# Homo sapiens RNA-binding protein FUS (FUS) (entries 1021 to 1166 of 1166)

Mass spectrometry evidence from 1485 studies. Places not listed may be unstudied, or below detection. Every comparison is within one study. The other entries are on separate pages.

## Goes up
- human HMC3 microglial cells | narciclasine (24 h) vs DMSO | 1.7-fold (n=3)
- human HT-29 colorectal adenocarcinoma cells | 25 µM mitragynine (24 h) vs DMSO vehicle | 1.6-fold (n=5)
- human HT-29 colorectal adenocarcinoma cells | 50 µM mitragynine (24 h) vs DMSO vehicle | 1.8-fold (n=5)
- polysomes isolated from human Huh7 cells | poliovirus (4 h) vs mock | 1.6-fold (n=3)
- human induced pluripotent stem cells 201B7 vs human dermal fibroblasts HDF1388 in culture | iPSC 201B7 vs parental dermal fibroblasts | 4-fold (n=3)
- infrarenal abdominal aorta tissue from human adults | aneurysm tissue without thrombus vs control aorta | 2.2-fold (n=5)
- small extracellular vesicles from the supernatant of human iPSC-derived astrocytes | JC polyomavirus infection (day 28) vs mock infection | quantified only in JCPyV D28 (n=4)
- human Ff-I01 iPSCs differentiated into hepatocyte-like cells in 2D culture | day 7 of differentiation vs day 0 iPSCs | 1.6-fold (n=3)
- human Ff-I01 iPSCs differentiated into hepatocyte-like cells in 2D culture | day 9 of differentiation vs day 0 iPSCs | 1.4-fold (n=3)
- human K029A melanoma cells | chronic BRAF-inhibitor resistant vs parental, both DMSO-treated | 1.4-fold (n=3)
- formalin-fixed paraffin-embedded kidney transplant biopsies from patients | polyomavirus BK nephropathy vs stable graft function control | 6.2-fold (n=5, technical repeats)
- liver tissue from patients with hepatocellular carcinoma | hepatocellular carcinoma tumor vs adjacent non-tumor tissue | 3.1-fold (n=124)
- liver tissue of hepatocellular carcinoma patients | hepatocellular carcinoma tumor vs matched adjacent non-tumor tissue | 2.5-fold (n=8)
- formalin-fixed paraffin-embedded liver tissue from patients with hepatocellular carcinoma | lymphocyte-rich hepatocellular carcinoma vs adjacent normal tissue | 1.8-fold (n=13)
- immune cell-depleted cell pellets (tumor, hepatocyte and stromal cells) from liver tissue of patients with hepatocellular carcinoma | hepatocellular carcinoma tumor vs adjacent non-tumorous liver | 3.1-fold (n=29)
- human LM3 hepatocellular carcinoma cells | MALAT1 knockdown vs negative control | 1.6-fold (n=3)
- early-stage non-small cell lung cancer tumours | large cell neuroendocrine carcinoma vs adenocarcinoma | 1.3-fold (n=10)
- mitochondria isolated from COX4I1-knockout human MOLM-13 leukemia cells | wild-type COX4I1 cDNA vs empty vector | 1.6-fold (n=3)
- formalin-fixed paraffin-embedded pancreas tissue from people | acinar cell carcinoma vs normal | 1.9-fold (n=9)
- formalin-fixed paraffin-embedded pancreas tissue from people | pancreatoblastoma vs normal | 2.2-fold (n=9)
- laser-microdissected cells from formalin-fixed prostate tissue of a patient with signet ring cell carcinoma | signet ring carcinoma cells vs non-cancerous epithelial cells | 1.8-fold (n=3)
- human induced pluripotent stem cell-derived retinal pigment epithelium monolayers | 48 h after enzymatic dissociation vs undissociated monolayer | 1.4-fold (n=3)
- formalin-fixed paraffin-embedded soft tissue sarcoma tumours from patients | synovial sarcoma vs undifferentiated pleomorphic sarcoma | 2.1-fold (n=8)
- extracellular vesicles from human U266 multiple myeloma cells vs extracellular vesicles from human MM.1s multiple myeloma cells | U266 EVs vs MM.1s EVs | 3.1-fold (n=3)
- human U-2 OS osteosarcoma cells | 32 °C vs 37 °C in non-silencing control cells | 1.6-fold (n=4)
- human U-2 OS osteosarcoma cells | 32 °C vs 37 °C in CPSF6 knockdown cells | 1.5-fold (n=4)
- culture supernatant of human U937 cells | TNF plus Smac mimetic plus IDN-6556 (3 h) vs untreated | 1.7-fold (n=4)
- uterine fibroid tissue from women undergoing surgery vs uterine myometrium tissue from women undergoing surgery for uterine fibroids | fibroid vs myometrium | 1.3-fold (n=39)

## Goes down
- human 22Rv1 prostate cancer cells vs human RWPE-1 benign prostate epithelial cells | 22Rv1 prostate cancer cells vs benign RWPE-1 cells, both in MEM | 1.6-fold (n=3)
- human A549 lung adenocarcinoma cells | bleomycin (60 ug/mL, 72 h) vs DMSO control | 1.7-fold (n=5)
- human ASC/TERT1 adipose-derived mesenchymal stem cells carrying an empty vector | osteogenic induction for 14 days vs growth medium (day 0), mock control cells | 1.6-fold (n=3)
- chronically stimulated human primary CD8+ T cells expanded in culture | TWS119 (7 µmol/L) vs DMSO | 2.5-fold (n=3)
- human neocortex-derived neuroepithelial stem cell cultures | 30 days of differentiation vs undifferentiated stem cells | 1.8-fold (n=3)
- human neocortex-derived neuroepithelial stem cell cultures | 60 days of differentiation vs undifferentiated stem cells | 2-fold (n=3)
- human neocortex-derived neuroepithelial stem cell cultures | 90 days of differentiation vs undifferentiated stem cells | 2.7-fold (n=3)
- adipocytes differentiated in culture from stromal vascular fraction cells of human subcutaneous adipose tissue | rosiglitazone vs solvent control | 1.7-fold (n=7)
- serum-free conditioned medium (secretome) of human DLD1 colorectal cancer cells | TXNIP knockout vs non-targeting control | 1.4-fold (n=3)
- esophageal epithelial biopsies from adults | eosinophilic esophagitis vs healthy control | 1.6-fold (n=10)
- human H1688 small cell lung cancer cells stably expressing ZsGreen | ADAM12S overexpression vs ZsGreen control | 1.6-fold (n=3)
- human HCT116 colorectal cancer cells | CSC-enriched spheroids in serum-free 3D culture vs adherent parental cells in serum-containing medium | 1.8-fold (n=3)
- human HEK293T cells | POMGNT1 knockout vs wild type | 1.6-fold (n=5)
- human HEK293T cells | MG132 vs DMSO in cysteine-free medium | 1.8-fold (n=4)
- human hTERT RPE-1 retinal pigment epithelial cells | ionizing radiation-induced senescence vs proliferating cells | 3-fold (n=4)
- NP-40-soluble fraction of human IMR90 lung fibroblasts | replicative senescent vs proliferative, both ATP-supplemented | 1.6-fold (n=4)
- proliferative early-passage human IMR90 lung fibroblasts | Inflachromene (5 days) vs untreated | 1.6-fold (n=3)
- induced hepatocytes differentiated from human iPSCs in culture vs human induced pluripotent stem cells | induced hepatocytes vs iPSCs, both control | 1.8-fold (n=5)
- human hiPSC-derived Ngn2-induced neurons vs human hiPSCs | Ngn2-induced neurons (18 days) vs hiPSCs | 2.1-fold (n=2)
- human iPSC-derived NGN2-induced glial-free excitatory neurons (igNeurons) differentiated from iPSCs | day 40 neurons vs undifferentiated iPSCs | 2.4-fold (n=3)
- human iPSC-derived cells carrying doxycycline-inducible NGN2, cultured feeder-free | day 7 of neuronal induction vs undifferentiated iPSCs | 1.9-fold (n=3)
- human iPSC-derived cells carrying doxycycline-inducible NGN2, cultured feeder-free | day 14 of neuronal induction vs undifferentiated iPSCs | 2.4-fold (n=3)
- human iPSC-derived cardiomyocytes | day 60 vs day 5 of maturation, wild type | 2.8-fold (n=3)
- human iPSC-derived cardiomyocytes | day 60 vs day 5 of maturation, cTnC D65A mutant | 3-fold (n=3)
- human iPSC-derived endothelial cells vs human induced pluripotent stem cells | iPSC-derived endothelial cells (day 21) vs undifferentiated iPSCs | 2.4-fold (n=3)
- human induced pluripotent stem cells differentiated into keratinocytes in culture | day 17 of differentiation vs day 0 | 2.3-fold (n=5)
- human KOLF2.1J iPSCs differentiated into neurons in culture | day 14 of neuronal differentiation vs undifferentiated iPSCs | 1.7-fold (n=5)
- human KOLF2.1J iPSCs differentiated into neurons in culture | day 21 of neuronal differentiation vs undifferentiated iPSCs | 1.9-fold (n=5)
- human KOLF2.1J iPSCs differentiated into neurons in culture | day 28 of neuronal differentiation vs undifferentiated iPSCs | 1.7-fold (n=5)
- human Ff-I01 iPSCs differentiated into hepatocyte-like cells in 2D culture | day 13 of differentiation vs day 0 iPSCs | 1.3-fold (n=3)
- human Ff-I01 iPSCs differentiated into hepatocyte-like cells in 2D culture | day 17 of differentiation vs day 0 iPSCs | 3.1-fold (n=2)
- human Ff-I01 iPSCs differentiated into hepatocyte-like cells in 2D culture | day 21 of differentiation vs day 0 iPSCs | 4.9-fold (n=3)
- lysosomes isolated by Lyso-IP from human K562 CRISPRi cells (total lysosomal extract) | MYLIP knockdown vs non-targeting control | 1.4-fold (n=3)
- lysosomes isolated by Lyso-IP from human K562 CRISPRi cells (total lysosomal extract) | ATP6V1E1 knockdown vs non-targeting control | 2.5-fold (n=3)
- immortalized human KM155C25 skeletal muscle satellite cells | differentiation day 1 (24 h) vs proliferating myoblasts (day -1) | 1.3-fold (n=3)
- immortalized human KM155C25 skeletal muscle satellite cells | differentiation day 2 (48 h) vs proliferating myoblasts (day -1) | 1.3-fold (n=3)
- immortalized human KM155C25 skeletal muscle satellite cells | differentiation day 3 (72 h) vs proliferating myoblasts (day -1) | 1.7-fold (n=3)
- immortalized human KM155C25 skeletal muscle satellite cells | differentiation day 4 (96 h) vs proliferating myoblasts (day -1) | 2-fold (n=3)
- human LNCaP prostate cancer cells vs human RWPE-1 benign prostate epithelial cells | LNCaP prostate cancer cells vs benign RWPE-1 cells, both in MEM | 2.1-fold (n=3)
- human LNCaP cells grown in charcoal-stripped serum medium | 10 nM R1881 vs ethanol vehicle | 1.9-fold (n=3)
- membrane proteins from human lung adenocarcinoma cell lines | CL1-5 cell line vs CL1-0 cell line | 2.9-fold (n=3)
- human MDA-MB-231 breast cancer cells | palbociclib (7 days) vs DMSO, in serum-containing medium | 2.5-fold (n=2)
- human MDA-MB-231 breast cancer cells | palbociclib (7 days) vs DMSO, serum-free medium for the last 24 h | 1.9-fold (n=3)
- serum-free culture medium of human MDA-MB-231 breast cancer cells | palbociclib (7 days) vs DMSO | 1.4-fold (n=3)
- mitochondria isolated from human MOLM-13 Cas9-expressing leukemia cells | COX4I1 sgRNA vs control sgRNA | 1.4-fold (n=3)
- human MOLM-14 acute myeloid leukemia cells | 100 nM crenolanib vs DMSO control | 1.5-fold (n=3)
- primary human monocyte-derived macrophages differentiated in vitro from blood CD14+ monocytes | M2a (M-CSF, then IL-4 and IL-13) vs M1 (GM-CSF, then LPS and IFN-γ) | 3.1-fold (n=4)
- iPSC-derived neural stem cells from human donors | 3D neurosphere culture vs 2D monolayer culture | 1.4-fold (n=5)
- human neuroblastoma cells | CREB knockdown vs control | 2.1-fold (n=3)
- membrane proteins enriched by Triton X-114 phase separation from human P493-6 cells | 100 nM IMP1088 for 18 h vs DMSO | 1.8-fold (n=4)
- human pancreatic ductal adenocarcinoma cells | JWJ-01-306 (5 days) vs DMSO | 1.5-fold (n=3)
- pancreatic cells differentiated in vitro from human embryonic stem cell line HUES8 | day 59 duct-like organoids vs day 13 pancreatic progenitors | 1.7-fold (n=3)
- human ReNcell neural stem cells differentiated into neurons | day 8 vs day 0 of neuronal induction, 2D culture | 1.5-fold (n=2)
- human ReNcell neural stem cells differentiated into neurons | day 18 vs day 0 of neuronal induction, 2D culture | 1.7-fold (n=2)
- human ReNcell neural stem cells differentiated into neurons | day 8 vs day 0 of neuronal induction, 3D culture | 1.9-fold (n=2)
- human ReNcell neural stem cells differentiated into neurons | day 18 vs day 0 of neuronal induction, 3D culture | 3-fold (n=2)
- human RPE1 cells arrested in G1 with palbociclib | palbociclib 6 days vs 2 days | 1.6-fold (n=3)
- human RPE1 cells arrested in G1 with palbociclib | enlarged cells vs contact-inhibited cells, both in palbociclib for 6 days | 1.5-fold (n=3)
- human SH-SY5Y neuroblastoma cells | FT671 vs DMSO, undifferentiated | 1.6-fold (n=3)
- full-thickness skin biopsies from leg wounds of healthy older adults | 2 days after wounding vs 1 day after wounding | 2-fold (n=14)
- human SKOV3 ovarian cancer cells | PIK3R2 siRNA vs nonspecific siRNA | 1.5-fold (n=3)
- sonicate fluid from arthroplasty components removed at revision surgery from people | periprosthetic joint infection vs non-infectious arthroplasty failure | 2.1-fold (n=24)
- intact dorsal forebrain-enriched telencephalic organoids grown from human H9 embryonic stem cells | day 60 vs day 40 | 1.4-fold (n=3)
- culture supernatant of human THP-1 cells | TNF plus cycloheximide (24 h) vs before treatment | 1.7-fold (n=4)
- serum-free conditioned medium from PMA-differentiated human THP-1 macrophages | M1 polarisation (IFN-γ and LPS) vs unpolarised M0 | 2.1-fold (n=3)
- PMA-differentiated human THP-1 macrophages vs human THP-1 cells | PMA-differentiated M0 macrophages vs undifferentiated THP-1 monocytes | 2-fold (n=3)
- human WI-38 fibroblast cells | aging vs control | 3.1-fold

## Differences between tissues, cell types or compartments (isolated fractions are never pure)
- Homo sapiens | embryonal carcinoma cells vs foreskin fibroblasts | 2.6-fold higher (n=3)
- Homo sapiens A549 cells | late vs early endosomes, infected without amphotericin B | 2.4-fold lower (n=3)
- extracellular vesicles isolated by density gradient from postmortem brain tissue of individuals with Alzheimer's disease | density fraction 4 (endo-lysosomal-enriched EVs) vs fraction 1 (plasma membrane-enriched EVs) | 1.9-fold lower (n=8)
- archival FFPE triple-negative breast cancer tissue, laser-microdissected cellular neighborhoods | immune-enriched vs tumor-enriched cellular neighborhood | 1.6-fold lower (n=4)
- Homo sapiens culture medium | CAF secretome vs colorectal cancer cell secretome | 1.4-fold lower (n=9)
- Homo sapiens cultured cells | nucleus vs cytoplasm in mock-infected cells | 29-fold higher (n=4)
- Homo sapiens | embryonic stem cells vs foreskin fibroblasts | 2.5-fold higher (n=3)
- Homo sapiens | fibroblasts vs embryonic stem cells | 1.7-fold lower (n=3)
- Homo sapiens | fibroblasts vs iPSCs | 1.7-fold lower (n=3)
- Homo sapiens | foreskin fibroblasts vs H9 embryonic stem cells | 1.6-fold lower (n=3)
- Homo sapiens | foreskin fibroblasts vs HS980 embryonic stem cells | 1.6-fold lower (n=3)
- Homo sapiens foreskin fibroblasts | nuclear vs cytoplasmic fraction, mock-infected | 4-fold lower (n=3)
- Homo sapiens hCMEC/D3 cells | plasma membrane vs crude membrane in hCMEC/D3 cells | 1.8-fold lower (n=3)
- Homo sapiens HEK293F cells | nuclear fraction vs cytoplasmic fraction | 21-fold higher (n=4)
- human HEK293T cells expressing cleavable epitope-tagged REEP5 | microsomes vs cell lysate | 1.4-fold lower (n=3)
- Homo sapiens | HT-29 cells vs iPSCs | 3-fold lower (n=3)
- Homo sapiens | HUVECs vs iPSCs | 2.9-fold lower (n=3)
- Homo sapiens iPSC-derived cortical neurons | neurites vs somata, wild-type ZNF804A | 2.4-fold lower (n=5)
- Homo sapiens | KURAMOCHI vs NIHOVCAR3 cells | 1.7-fold higher (n=6)
- Homo sapiens | KURAMOCHI vs CAOV3 cells | 1.7-fold higher (n=6)
- sorted cells of the IDH1-mutant astrocytoma-derived line LGG275 after growth factor withdrawal | CD44-negative GLAST-negative oligodendrocyte-like cells vs CD44-positive GLAST-positive astrocyte-like cells | 2.2-fold higher (n=3)
- Homo sapiens | liver sinusoidal endothelial cells vs hepatocytes | 3.6-fold higher (n=3)
- extracellular vesicles from human MDA-MB-231 breast cancer cells | MoVes vs small EVs | 3.1-fold lower (n=3)
- human neural stem cells | nucleus vs whole cell input | 2.6-fold higher (n=4)
- human neural stem cells | nucleus vs cytosol | 4.2-fold higher (n=4)
- Homo sapiens | stroma vs tumor epithelium | 2.5-fold lower (n=15)
- Homo sapiens | PC3 vs 22RV1 cells, both vehicle controls in full medium | 2.6-fold lower (n=2)
- Homo sapiens | RKO cells vs iPSCs | 2-fold lower (n=3)
- Homo sapiens skeletal muscle fibers | fast-twitch vs slow-twitch fibers, before training | 1.8-fold lower (n=5)
- formalin-fixed paraffin-embedded mid-gestation human fetal brain tissue (14-16 gestational weeks) | spinal cord vs cerebral cortex | quantified only in cortex (n=6)
- human SW480 colorectal cancer cells | small extracellular vesicles vs cell lysate | quantified only in SW480 lysate (n=3)
- human SW480 colorectal cancer cells | small membrane-bound remnants vs cell lysate | 7.6-fold lower (n=3)
- human SW620 colorectal cancer cells | large extracellular vesicles vs cell lysate | 17-fold lower (n=3)
- human SW620 colorectal cancer cells | small membrane-bound remnants vs cell lysate | 2.6-fold lower (n=3)
- Homo sapiens trophectoderm stem cells | extruded nanovesicles vs whole cell lysate | 2-fold lower (n=5)
- Homo sapiens trophectoderm stem cells | extracellular vesicles vs whole cell lysate | 23-fold lower (n=6)
- Homo sapiens | whole adipose tissue vs stromal vascular fraction | 3.1-fold lower (n=7)

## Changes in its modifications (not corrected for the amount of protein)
- S221 phosphorylation (P35637): human NCI-H358 lung cancer cells | MRTX1257 (24 h) vs DMSO | 2.5-fold lower (n=4)
- S221 phosphorylation (P35637): human MIA PaCa-2 pancreatic cancer cells | MRTX1257 (24 h) vs DMSO | 1.4-fold lower (n=4)
- S221 phosphorylation (P35637): human retinal pigment epithelial cells | USP7 inhibitor (2 h) vs untreated | 1.7-fold lower (n=3)
- S221 phosphorylation (P35637): human retinal pigment epithelial cells | USP7 inhibitor (4 h) vs untreated | 2.4-fold lower (n=2)
- S277 phosphorylation (P35637): human retinal pigment epithelial cells | okadaic acid vs untreated | 8.5-fold higher (n=3)
- S340 phosphorylation (P35637): human retinal pigment epithelial cells | USP7 inhibitor (2 h) vs untreated | 2.6-fold higher (n=3)
- S340 phosphorylation (P35637): human retinal pigment epithelial cells | USP7 inhibitor (4 h) vs untreated | 2.2-fold higher (n=2)
- S340 phosphorylation (P35637): human RPE1 epithelial cells | DYRK1B-SFB overexpression (doxycycline, 36 h) vs DYRK1B control line | 1.7-fold higher (n=2)
- S346 phosphorylation (P35637): human BL-2 Burkitt lymphoma cells | 30 min anti-IgM stimulation vs unstimulated, both with DMSO solvent | 1.7-fold higher (n=2)
- Y232 phosphorylation (P35637): human retinal pigment epithelial cells | USP7 inhibitor (2 h) vs untreated | 2.5-fold lower (n=3)
- Y232 phosphorylation (P35637): human retinal pigment epithelial cells | USP7 inhibitor (4 h) vs untreated | 6.7-fold lower (n=2)
- Y468 phosphorylation (P35637): human BL-2 Burkitt lymphoma cells | 30 min anti-IgM stimulation vs unstimulated, both with DMSO solvent | 2.1-fold higher (n=2)
- Y468 tyrosine phosphorylation (P35637): human DOHH2 B-cell lymphoma cells | CSK inhibitor (15 min) vs DMSO | 2.1-fold lower (n=3)
- Y468 tyrosine phosphorylation (P35637): human DOHH2 B-cell lymphoma cells | CSK inhibitor (120 min) vs DMSO | 3.8-fold lower (n=3)